# Proteins detected in FACS-sorted absorptive progenitor cells from the mouse colon crypt (rows 1–411 of 1646)

Absorptive progenitors are the immediate daughters of colon stem cells that are committed to the colonocyte (absorptive) lineage. Here they were purified from young adult C57BL/6 mouse colon by flow sorting as Epcam-positive cells with intermediate Cd44, using a protocol without protease digestion. Small numbers of sorted cells were analysed by label-free mass spectrometry.

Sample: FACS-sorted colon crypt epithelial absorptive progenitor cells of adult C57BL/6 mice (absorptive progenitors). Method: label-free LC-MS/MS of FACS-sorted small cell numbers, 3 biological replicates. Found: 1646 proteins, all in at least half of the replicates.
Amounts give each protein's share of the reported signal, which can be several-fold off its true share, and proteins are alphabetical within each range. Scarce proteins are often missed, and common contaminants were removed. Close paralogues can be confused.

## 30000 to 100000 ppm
Gene	Accession	Name
Actg1/Actb	P63260	Actin, cytoplasmic 2
H2ac12/H2ac25/H2ac15/…	Q8CGP6	Histone H2A type 1-H
H2bc7/Hist1h2bp/H2bc26/…	P10853	Histone H2B type 1-F/J/L
H4c1	P62806	Histone H4
Krt19	P19001	Keratin, type I cytoskeletal 19
Krt8	P11679	Keratin, type II cytoskeletal 8

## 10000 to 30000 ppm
Gene	Protein id	Description
Agr2	O88312	Anterior gradient protein 2 homolog
Atp5f1a	Q03265	ATP synthase F(1) complex subunit alpha, mitochondrial
Atp5f1b	P56480	ATP synthase F(1) complex catalytic subunit beta, mitochondrial
Ca1	P13634	Carbonic anhydrase 1
H1-3	P43277	Histone H1.3
H3c2/H3-5/H3-3a/…	P84228	Histone H3.2

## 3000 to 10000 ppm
Gene name	Accession	Protein
Aco2	Q99KI0	Aconitate hydratase, mitochondrial
Aldh1b1	Q9CZS1	Aldehyde dehydrogenase X, mitochondrial
Atp1a1	Q8VDN2	Sodium/potassium-transporting ATPase subunit alpha-1
Eef1a1	P10126	Elongation factor 1-alpha 1
GRP75_MOUSE	GRP75_MOUSE	Stress-70 protein, mitochondrial
GRP78_MOUSE	GRP78_MOUSE	78 kDa glucose-regulated protein
H1-1	P43275	Histone H1.1
H1-2	P15864	Histone H1.2
H1-4	P43274	Histone H1.4
H1-5	P43276	Histone H1.5
H2ac20/Hist2h2aa1	Q64523	Histone H2A type 2-C
Hmgcs2	P54869	Hydroxymethylglutaryl-CoA synthase, mitochondrial
Hnrnpa2b1	O88569	Heterogeneous nuclear ribonucleoproteins A2/B1
Hsp90ab1	P11499	Heat shock protein HSP 90-beta
Hsp90b1	P08113	Endoplasmin
Hspa8	P63017	Heat shock cognate 71 kDa protein
Hspd1	P63038	60 kDa heat shock protein, mitochondrial
Hspe1	Q64433	10 kDa heat shock protein, mitochondrial
Krt18	P05784	Keratin, type I cytoskeletal 18
Krt7	Q9DCV7	Keratin, type II cytoskeletal 7
Lmna	P48678	Prelamin-A/C
Mdh2	P08249	Malate dehydrogenase, mitochondrial
Myh9	Q8VDD5	Myosin-9
P4hb	P09103	Protein disulfide-isomerase
Pdia3	P27773	Protein disulfide-isomerase A3
Ppia	P17742	Peptidyl-prolyl cis-trans isomerase A
Slc25a5	P51881	ADP/ATP translocase 2
Tkt	P40142	Transketolase
Tuba1a/Tuba3a	P68369	Tubulin alpha-1A chain
Tubb4b/Tubb4a	P68372	Tubulin beta-4B chain
Ywhaz	P63101	14-3-3 protein zeta/delta

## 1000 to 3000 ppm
Gene	Protein id	Description
Acaa2	Q8BWT1	3-ketoacyl-CoA thiolase, mitochondrial
Acads	Q07417	Short-chain specific acyl-CoA dehydrogenase, mitochondrial
Acat1	Q8QZT1	Acetyl-CoA acetyltransferase, mitochondrial
Acsf2	Q8VCW8	Medium-chain acyl-CoA ligase ACSF2, mitochondrial
Actc1/Acta2/Acta1/…	P68033	Actin, alpha cardiac muscle 1
Actn4	P57780	Alpha-actinin-4
Aldh2	P47738	Aldehyde dehydrogenase, mitochondrial
Aldoa	P05064	Fructose-bisphosphate aldolase A
Anxa2	P07356	Annexin A2
Anxa4	P97429	Annexin A4
Atp1b1	P14094	Sodium/potassium-transporting ATPase subunit beta-1
Atp5f1d	Q9D3D9	ATP synthase F(1) complex subunit delta, mitochondrial
Atp5pd	Q9DCX2	ATP synthase peripheral stalk subunit d, mitochondrial
Atp5po	Q9DB20	ATP synthase peripheral stalk subunit OSCP, mitochondrial
Ca2	P00920	Carbonic anhydrase 2
CALM_MOUSE	CALM_MOUSE	Calmodulin
Calr	P14211	Calreticulin
Cbr1	P48758	Carbonyl reductase [NADPH] 1
Cdh17	Q9R100	Cadherin-17
Cfl1	P18760	Cofilin-1
Ckmt1	P30275	Creatine kinase U-type, mitochondrial
Clca1	Q9D7Z6	Calcium-activated chloride channel regulator 1
Cltc	Q68FD5	Clathrin heavy chain 1
Cmpk1	Q9DBP5	UMP-CMP kinase
Cox4i1	P19783	Cytochrome c oxidase subunit 4 isoform 1, mitochondrial
Cox5a	P12787	Cytochrome c oxidase subunit 5A, mitochondrial
Cox5b	P19536	Cytochrome c oxidase subunit 5B, mitochondrial
Cox6a1	P43024	Cytochrome c oxidase subunit 6A1, mitochondrial
Cox6c	Q9CPQ1	Cytochrome c oxidase subunit 6C
Cs	Q9CZU6	Citrate synthase, mitochondrial
Ctnna1	P26231	Catenin alpha-1
Ddx5	Q61656	Probable ATP-dependent RNA helicase DDX5
Dsp	E9Q557	Desmoplakin
Eef2	P58252	Elongation factor 2
Eif4a1	P60843	Eukaryotic initiation factor 4A-I
Eno1	P17182	Alpha-enolase
Eppk1	Q8R0W0	Epiplakin
Etfa	Q99LC5	Electron transfer flavoprotein subunit alpha, mitochondrial
Etfb	Q9DCW4	Electron transfer flavoprotein subunit beta
Flna	Q8BTM8	Filamin-A
Flnb	Q80X90	Filamin-B
Ganab	Q8BHN3	Neutral alpha-glucosidase AB
Gapdh	P16858	Glyceraldehyde-3-phosphate dehydrogenase
Glud1	P26443	Glutamate dehydrogenase 1, mitochondrial
Golm1	Q91XA2	Golgi membrane protein 1
Gstm1	P10649	Glutathione S-transferase Mu 1
Gstp1	P19157	Glutathione S-transferase P 1
H1-0	P10922	Histone H1.0
H2az1/H2az2	P0C0S6	Histone H2A.Z
Hadh	Q61425	Hydroxyacyl-coenzyme A dehydrogenase, mitochondrial
Hadha	Q8BMS1	Trifunctional enzyme subunit alpha, mitochondrial
Hadhb	Q99JY0	Trifunctional enzyme subunit beta, mitochondrial
Hbb-b1	P02088	Hemoglobin subunit beta-1
Hnrnpa1	P49312	Heterogeneous nuclear ribonucleoprotein A1
Hnrnpa3	Q8BG05	Heterogeneous nuclear ribonucleoprotein A3
Hnrnpk	P61979	Heterogeneous nuclear ribonucleoprotein K
Hnrnpm	Q9D0E1	Heterogeneous nuclear ribonucleoprotein M
Hnrnpu	Q8VEK3	Heterogeneous nuclear ribonucleoprotein U
Hsp90aa1	P07901	Heat shock protein HSP 90-alpha
Idh1	O88844	Isocitrate dehydrogenase [NADP] cytoplasmic
Idh2	P54071	Isocitrate dehydrogenase [NADP], mitochondrial
Immt	Q8CAQ8	MICOS complex subunit Mic60
Krt20	Q9D312	Keratin, type I cytoskeletal 20
Ldha	P06151	L-lactate dehydrogenase A chain
Lgals4	Q8K419	Galectin-4
Lmnb1	P14733	Lamin-B1
Maoa	Q64133	Amine oxidase [flavin-containing] A
Mdh1	P14152	Malate dehydrogenase, cytoplasmic
Mpst	Q99J99	3-mercaptopyruvate sulfurtransferase
Mvp	Q9EQK5	Major vault protein
Myh14	Q6URW6	Myosin-14
Myl6	Q60605	Myosin light polypeptide 6
Ncl	P09405	Nucleolin
Npm1	Q61937	Nucleophosmin
Nucb1	Q02819	Nucleobindin-1
Oat	P29758	Ornithine aminotransferase, mitochondrial
Ogdh	Q60597	2-oxoglutarate dehydrogenase complex component E1
Papss2	O88428	Bifunctional 3'-phosphoadenosine 5'-phosphosulfate synthase 2
Pdia4	P08003	Protein disulfide-isomerase A4
Pdia6	Q922R8	Protein disulfide-isomerase A6
Pfn1	P62962	Profilin-1
Pgk1	P09411	Phosphoglycerate kinase 1
Phb2	O35129	Prohibitin-2
PHB_MOUSE	PHB_MOUSE	Prohibitin
Pkm	P52480	Pyruvate kinase PKM
Plec	Q9QXS1	Plectin
Ppib	P24369	Peptidyl-prolyl cis-trans isomerase B
Prdx1	P35700	Peroxiredoxin-1
Prep	Q9QUR6	Prolyl endopeptidase
Rpl13	P47963	Large ribosomal subunit protein eL13
Rpl4	Q9D8E6	Large ribosomal subunit protein uL4
Rpl6	P47911	Large ribosomal subunit protein eL6
Rpl7	P14148	Large ribosomal subunit protein uL30
Rpl7a	P12970	Large ribosomal subunit protein eL8
Rpl8	P62918	Large ribosomal subunit protein uL2
Rpn1	Q91YQ5	Dolichyl-diphosphooligosaccharide--protein glycosyltransferase subunit 1
Rps13	P62301	Small ribosomal subunit protein uS15
Rps14	P62264	Small ribosomal subunit protein uS11
Rps3	P62908	Small ribosomal subunit protein uS3
Rps3a	P97351	Small ribosomal subunit protein eS1
Rps8	P62242	Small ribosomal subunit protein eS8
Rpsa	P14206	Small ribosomal subunit protein uS2
Rrbp1	Q99PL5	Ribosome-binding protein 1
S100a6	P14069	Protein S100-A6
Sdha	Q8K2B3	Succinate dehydrogenase [ubiquinone] flavoprotein subunit, mitochondrial
Selenbp1/Selenbp2	P17563	Methanethiol oxidase
Sod1	P08228	Superoxide dismutase [Cu-Zn]
Sptan1	P16546	Spectrin alpha chain, non-erythrocytic 1
Sptbn1	Q62261	Spectrin beta chain, non-erythrocytic 1
Sqor	Q9R112	Sulfide:quinone oxidoreductase, mitochondrial
Suclg1	Q9WUM5	Succinate--CoA ligase [ADP/GDP-forming] subunit alpha, mitochondrial
Suclg2	Q9Z2I8	Succinate--CoA ligase [GDP-forming] subunit beta, mitochondrial
Tagln	P37804	Transgelin
Taldo1	Q93092	Transaldolase
Tmpo	Q61029	Lamina-associated polypeptide 2, isoforms beta/delta/epsilon/gamma
Tpi1	P17751	Triosephosphate isomerase
Tpm3	P21107	Tropomyosin alpha-3 chain
Tst	P52196	Thiosulfate sulfurtransferase
Tufm	Q8BFR5	Elongation factor Tu, mitochondrial
Uba52/Rps27a/Ubb/…	P62984	Ubiquitin-ribosomal protein eL40 fusion protein
UD17C_MOUSE	UD17C_MOUSE	UDP-glucuronosyltransferase 1-7C
Ugdh	O70475	UDP-glucose 6-dehydrogenase
Uqcrc1	Q9CZ13	Cytochrome b-c1 complex subunit 1, mitochondrial
Uqcrc2	Q9DB77	Cytochrome b-c1 complex subunit 2, mitochondrial
Uqcrfs1	Q9CR68	Cytochrome b-c1 complex subunit Rieske, mitochondrial
Vcp	Q01853	Transitional endoplasmic reticulum ATPase
Vdac1	Q60932	Non-selective voltage-gated ion channel VDAC1
Vil1	Q62468	Villin-1

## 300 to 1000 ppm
Symbol	Accession	Protein name
Acadl	P51174	Long-chain specific acyl-CoA dehydrogenase, mitochondrial
Acadm	P45952	Medium-chain specific acyl-CoA dehydrogenase, mitochondrial
Acadvl	P50544	Very long-chain specific acyl-CoA dehydrogenase, mitochondrial
Acly	Q91V92	ATP-citrate synthase
Actn1	Q7TPR4	Alpha-actinin-1
Adh1	P00329	Alcohol dehydrogenase 1
ADSV_MOUSE	ADSV_MOUSE	Adseverin
Ahcy	P50247	Adenosylhomocysteinase
Aifm1	Q9Z0X1	Apoptosis-inducing factor 1, mitochondrial
Ak2	Q9WTP6	Adenylate kinase 2, mitochondrial
Ak3	Q9WTP7	GTP:AMP phosphotransferase AK3, mitochondrial
Akr1a1	Q9JII6	Aldo-keto reductase family 1 member A1
Akr1c13	Q8VC28	Aldo-keto reductase family 1 member C13
Alyref/Alyref2	O08583	THO complex subunit 4
Anxa1	P10107	Annexin A1
Arcn1	Q5XJY5	Coatomer subunit delta
Arf3/Arf1/Arf2	P61205	ADP-ribosylation factor 3
Arhgdia	Q99PT1	Rho GDP-dissociation inhibitor 1
Atic	Q9CWJ9	Bifunctional purine biosynthesis protein ATIC
Atp2a3	Q64518	Sarcoplasmic/endoplasmic reticulum calcium ATPase 3
Atp5f1c	Q91VR2	ATP synthase F(1) complex subunit gamma, mitochondrial
Atp5me	Q06185	ATP synthase F(0) complex subunit e, mitochondrial
Atp5mf	P56135	ATP synthase F(0) complex subunit f, mitochondrial
Atp5pb	Q9CQQ7	ATP synthase peripheral stalk subunit b, mitochondrial
Atp5pf	P97450	ATP synthase peripheral stalk subunit F6, mitochondrial
Bsg	P18572	Basigin
Canx	P35564	Calnexin
Cap1	P40124	Adenylyl cyclase-associated protein 1
Cbr3	Q8K354	Carbonyl reductase [NADPH] 3
Cct2	P80314	T-complex protein 1 subunit beta
Cct3	P80318	T-complex protein 1 subunit gamma
Cct4	P80315	T-complex protein 1 subunit delta
Cct5	P80316	T-complex protein 1 subunit epsilon
Cct6a	P80317	T-complex protein 1 subunit zeta
Cct8	P42932	T-complex protein 1 subunit theta
Ces1	Q8VCC2	Liver carboxylesterase 1
CES1D_MOUSE	CES1D_MOUSE	Carboxylesterase 1D
CES1F_MOUSE	CES1F_MOUSE	Carboxylesterase 1F {ECO:0000312
Ces2c	Q91WG0	Acylcarnitine hydrolase
Chchd3	Q9CRB9	MICOS complex subunit Mic19
Copa	Q8CIE6	Coatomer subunit alpha
Cox6b1	P56391	Cytochrome c oxidase subunit 6B1
Cps1	Q8C196	Carbamoyl-phosphate synthase [ammonia], mitochondrial
Cpt2	P52825	Carnitine O-palmitoyltransferase 2, mitochondrial
Ctnnb1	Q02248	Catenin beta-1
Ctnnd1	P30999	Catenin delta-1
Cyb5a	P56395	Cytochrome b5
Cyb5b	Q9CQX2	Cytochrome b5 type B
Cyc1	Q9D0M3	Cytochrome c1, heme protein, mitochondrial
Cycs	P62897	Cytochrome c, somatic
Dbi	P31786	Acyl-CoA-binding protein
Ddx21	Q9JIK5	Nucleolar RNA helicase 2
Ddx39b	Q9Z1N5	Spliceosome RNA helicase Ddx39b
Ddx3x/D1Pas1	Q62167	ATP-dependent RNA helicase DDX3X
Decr1	Q9CQ62	2,4-dienoyl-CoA reductase [(3E)-enoyl-CoA-producing], mitochondrial
Dhx9	O70133	ATP-dependent RNA helicase A
Dlat	Q8BMF4	Dihydrolipoyllysine-residue acetyltransferase component of pyruvate dehydrogenase complex, mitochondrial
Dld	O08749	Dihydrolipoyl dehydrogenase, mitochondrial
Dlst	Q9D2G2	Dihydrolipoyllysine-residue succinyltransferase component of 2-oxoglutarate dehydrogenase complex, mitochondrial
Dpysl2	O08553	Dihydropyrimidinase-related protein 2
Dync1h1	Q9JHU4	Cytoplasmic dynein 1 heavy chain 1
Echs1	Q8BH95	Enoyl-CoA hydratase, mitochondrial
Eci1	P42125	Enoyl-CoA delta isomerase 1, mitochondrial
Eef1d	P57776	Elongation factor 1-delta
Eef1g	Q9D8N0	Elongation factor 1-gamma
Eif5a/Eif5a2	P63242	Eukaryotic translation initiation factor 5A-1
Epcam	Q99JW5	Epithelial cell adhesion molecule
Eprs1	Q8CGC7	Bifunctional glutamate/proline--tRNA ligase
Erh	P84089	Enhancer of rudimentary homolog
Ethe1	Q9DCM0	Persulfide dioxygenase ETHE1, mitochondrial
Ezr	P26040	Ezrin
Fam3d	P97805	Protein FAM3D
Fasn	P19096	Fatty acid synthase
Fbl	P35550	rRNA 2'-O-methyltransferase fibrillarin
Fh	P97807	Fumarate hydratase, mitochondrial
Fkbp4	P30416	Peptidyl-prolyl cis-trans isomerase FKBP4
Gcg	P55095	Pro-glucagon
Gdi2	Q61598	Rab GDP dissociation inhibitor beta
Gfpt1	P47856	Glutamine--fructose-6-phosphate aminotransferase [isomerizing] 1
Gmds	Q8K0C9	GDP-mannose 4,6 dehydratase
Got2	P05202	Aspartate aminotransferase, mitochondrial
Gpi	P06745	Glucose-6-phosphate isomerase
Gsdmc2	Q2KHK6	Gasdermin-C2
Gsn	P13020	Gelsolin
Gss	P51855	Glutathione synthetase
Gsto1	O09131	Glutathione S-transferase omega-1
Hdlbp	Q8VDJ3	Vigilin
Hint1	P70349	Adenosine 5'-monophosphoramidase HINT1
Hmgb1	P63158	High mobility group protein B1
Hmgb2	P30681	High mobility group protein B2
Hnrnpa0	Q9CX86	Heterogeneous nuclear ribonucleoprotein A0
Hnrnpab	Q99020	Heterogeneous nuclear ribonucleoprotein A/B
Hnrnpc	Q9Z204	Heterogeneous nuclear ribonucleoproteins C1/C2
Hnrnpd	Q60668	Heterogeneous nuclear ribonucleoprotein D0
Hnrnpf	Q9Z2X1	Heterogeneous nuclear ribonucleoprotein F
Hnrnph1	O35737	Heterogeneous nuclear ribonucleoprotein H
Hnrnpl	Q8R081	Heterogeneous nuclear ribonucleoprotein L
Hsd17b10	O08756	3-hydroxyacyl-CoA dehydrogenase type-2
Hspa4	Q61316	Heat shock 70 kDa protein 4
Hyou1	Q9JKR6	Hypoxia up-regulated protein 1
Idh3a	Q9D6R2	Isocitrate dehydrogenase [NAD] subunit alpha, mitochondrial
Iqgap1	Q9JKF1	Ras GTPase-activating-like protein IQGAP1
Jup	Q02257	Junction plakoglobin
Khsrp	Q3U0V1	Far upstream element-binding protein 2
Kpnb1	P70168	Importin subunit beta-1
Lad1	P57016	Ladinin-1
Lap3	Q9CPY7	Cytosol aminopeptidase
Lasp1	Q61792	LIM and SH3 domain protein 1
Letm1	Q9Z2I0	Mitochondrial proton/calcium exchanger protein
Lgals3	P16110	Galectin-3
Lima1	Q9ERG0	LIM domain and actin-binding protein 1
Lmnb2	P21619	Lamin-B2
Lrrc59	Q922Q8	Leucine-rich repeat-containing protein 59
Macroh2a1	Q9QZQ8	Core histone macro-H2A.1
Mapk3	Q63844	Mitogen-activated protein kinase 3
Me2	Q99KE1	NAD-dependent malic enzyme, mitochondrial
Mecr	Q9DCS3	Enoyl-[acyl-carrier-protein] reductase, mitochondrial
Misp	Q9D279	Mitotic interactor and substrate of PLK1
MPCP_MOUSE	MPCP_MOUSE	Phosphate carrier protein, mitochondrial
Mrpl12	Q9DB15	Large ribosomal subunit protein bL12m
Mtco2	P00405	Cytochrome c oxidase subunit 2
Mthfd1	Q922D8	C-1-tetrahydrofolate synthase, cytoplasmic
Muc2	Q80Z19	Mucin-2
Naca	Q60817	Nascent polypeptide-associated complex subunit alpha
Nans	Q99J77	N-acetylneuraminate-9-phosphate synthase
Ndufa4	Q62425	Cytochrome c oxidase subunit NDUFA4
Ndufa8	Q9DCJ5	NADH dehydrogenase [ubiquinone] 1 alpha subcomplex subunit 8
Ndufa9	Q9DC69	NADH dehydrogenase [ubiquinone] 1 alpha subcomplex subunit 9, mitochondrial
Ndufs1	Q91VD9	NADH-ubiquinone oxidoreductase 75 kDa subunit, mitochondrial
Ndufs3	Q9DCT2	NADH dehydrogenase [ubiquinone] iron-sulfur protein 3, mitochondrial
Nme1	P15532	Nucleoside diphosphate kinase A
Nmes1	Q810Q5	Normal mucosa of esophagus-specific gene 1 protein
Nono	Q99K48	Non-POU domain-containing octamer-binding protein
Pa2g4	P50580	Proliferation-associated protein 2G4
Pabpc1	P29341	Polyadenylate-binding protein 1
Pcbp1	P60335	Poly(rC)-binding protein 1
Pcca	Q91ZA3	Propionyl-CoA carboxylase alpha chain, mitochondrial
Pdha1	P35486	Pyruvate dehydrogenase E1 component subunit alpha, somatic form, mitochondrial
Pdhb	Q9D051	Pyruvate dehydrogenase E1 component subunit beta, mitochondrial
Pdlim1	O70400	PDZ and LIM domain protein 1
Pdxdc1	Q99K01	Pyridoxal-dependent decarboxylase domain-containing protein 1
Pebp1	P70296	Phosphatidylethanolamine-binding protein 1
Pgam1	Q9DBJ1	Phosphoglycerate mutase 1
Pgd	Q9DCD0	6-phosphogluconate dehydrogenase, decarboxylating
Pigr	O70570	Polymeric immunoglobulin receptor
Ppa1	Q9D819	Inorganic pyrophosphatase
Ppp1r1b	Q60829	Protein phosphatase 1 regulatory subunit 1B
Ppp2r1a	Q76MZ3	Serine/threonine-protein phosphatase 2A 65 kDa regulatory subunit A alpha isoform
Prdx2	Q61171	Peroxiredoxin-2
Prdx3	P20108	Thioredoxin-dependent peroxide reductase, mitochondrial
Prdx4	O08807	Peroxiredoxin-4
Prdx6	O08709	Peroxiredoxin-6
Prkcsh	O08795	Glucosidase 2 subunit beta
Psma1	Q9R1P4	Proteasome subunit alpha type-1
Psma6	Q9QUM9	Proteasome subunit alpha type-6
Psma7	Q9Z2U0	Proteasome subunit alpha type-7
Ptbp1	P17225	Polypyrimidine tract-binding protein 1
Ptma	P26350	Prothymosin alpha
Pycard	Q9EPB4	Apoptosis-associated speck-like protein containing a CARD
Rab11b/Rab11a	P46638	Ras-related protein Rab-11B
Rab1a	P62821	Ras-related protein Rab-1A
Rack1	P68040	Small ribosomal subunit protein RACK1
Ran	P62827	GTP-binding nuclear protein Ran
Rbmxl1/Rbmx	Q91VM5	RNA binding motif protein, X-linked-like-1
Reg4	Q9D8G5	Regenerating islet-derived protein 4
Rpl10a	P53026	Large ribosomal subunit protein uL1
Rpl11	Q9CXW4	Large ribosomal subunit protein uL5
Rpl12	P35979	Large ribosomal subunit protein uL11
Rpl14	Q9CR57	Large ribosomal subunit protein eL14
Rpl15	Q9CZM2	Large ribosomal subunit protein eL15
Rpl17	Q9CPR4	Large ribosomal subunit protein uL22
Rpl18	P35980	Large ribosomal subunit protein eL18
Rpl21	O09167	Large ribosomal subunit protein eL21
Rpl23a	P62751	Large ribosomal subunit protein uL23
Rpl26	P61255	Large ribosomal subunit protein uL24
Rpl27	P61358	Large ribosomal subunit protein eL27
Rpl28	P41105	Large ribosomal subunit protein eL28
Rpl29	P47915	Large ribosomal subunit protein eL29
Rpl3	P27659	Large ribosomal subunit protein uL3
Rpl31	P62900	Large ribosomal subunit protein eL31
Rpl34	Q9D1R9	Large ribosomal subunit protein eL34
Rpl35	Q6ZWV7	Large ribosomal subunit protein uL29
Rpl5	P47962	Large ribosomal subunit protein uL18
Rpl9	P51410	Large ribosomal subunit protein uL6
Rplp0	P14869	Large ribosomal subunit protein uL10
Rplp2	P99027	Large ribosomal subunit protein P2
Rpn2	Q9DBG6	Dolichyl-diphosphooligosaccharide--protein glycosyltransferase subunit 2
Rps11	P62281	Small ribosomal subunit protein uS17
Rps15	P62843	Small ribosomal subunit protein uS19
Rps16	P14131	Small ribosomal subunit protein uS9
Rps18	P62270	Small ribosomal subunit protein uS13
Rps19	Q9CZX8	Small ribosomal subunit protein eS19
Rps2	P25444	Small ribosomal subunit protein uS5
Rps20	P60867	Small ribosomal subunit protein uS10
Rps25	P62852	Small ribosomal subunit protein eS25
Rps28	P62858	Small ribosomal subunit protein eS28
Rps4x	P62702	Small ribosomal subunit protein eS4
Rps6	P62754	Small ribosomal subunit protein eS6
Rps7	P62082	Small ribosomal subunit protein eS7
Rps9	Q6ZWN5	Small ribosomal subunit protein uS4
Sdhb	Q9CQA3	Succinate dehydrogenase [ubiquinone] iron-sulfur subunit, mitochondrial
Sec61b	Q9CQS8	Protein transport protein Sec61 subunit beta
Serpinb1a	Q9D154	Leukocyte elastase inhibitor A
Set	Q9EQU5	Protein SET
Sf3b3	Q921M3	Splicing factor 3B subunit 3
Sfn	O70456	14-3-3 protein sigma
Sfpq	Q8VIJ6	Splicing factor, proline- and glutamine-rich
Slc12a2	P55012	Solute carrier family 12 member 2
Snd1	Q78PY7	Staphylococcal nuclease domain-containing protein 1
Srsf1	Q6PDM2	Serine/arginine-rich splicing factor 1
Srsf3	P84104	Serine/arginine-rich splicing factor 3
Srsf7	Q8BL97	Serine/arginine-rich splicing factor 7
Stip1	Q60864	Stress-induced-phosphoprotein 1
Sucla2	Q9Z2I9	Succinate--CoA ligase [ADP-forming] subunit beta, mitochondrial
Tagln2	Q9WVA4	Transgelin-2
Tardbp	Q921F2	TAR DNA-binding protein 43
Tcp1	P11983	T-complex protein 1 subunit alpha
Tmed10	Q9D1D4	Transmembrane emp24 domain-containing protein 10
Tmsb10	Q6ZWY8	Thymosin beta-10
Trap1	Q9CQN1	Heat shock protein 75 kDa, mitochondrial
Trim28	Q62318	Transcription intermediary factor 1-beta
Tspan8	Q8R3G9	Tetraspanin-8
Tubb5	P99024	Tubulin beta-5 chain
Txn	P10639	Thioredoxin
Txndc5	Q91W90	Thioredoxin domain-containing protein 5
Uba1	Q02053	Ubiquitin-like modifier-activating enzyme 1
Unc80	Q8BLN6	Protein unc-80 homolog
Uqcr10	Q8R1I1	Cytochrome b-c1 complex subunit 9
Uqcrb	Q9D855	Cytochrome b-c1 complex subunit 7
Uqcrq	Q9CQ69	Cytochrome b-c1 complex subunit 8
Vars1	Q9Z1Q9	Valine--tRNA ligase
Vcl	Q64727	Vinculin
Vdac2	Q60930	Non-selective voltage-gated ion channel VDAC2
Wdr1	O88342	WD repeat-containing protein 1
Ybx1	P62960	Y-box-binding protein 1
Ywhab	Q9CQV8	14-3-3 protein beta/alpha
Ywhae	P62259	14-3-3 protein epsilon
Ywhah	P68510	14-3-3 protein eta
Ywhaq	P68254	14-3-3 protein theta
Zg16	Q8K0C5	Zymogen granule membrane protein 16

Keratins 8 and 19 and core histones dominate the top of the list. Carbonic anhydrase 1, a marker of colonic absorptive cells, ranks among the most abundant proteins. Hmgcs2, the rate-limiting enzyme of ketone body synthesis, is also prominent, as is typical of colon epithelium.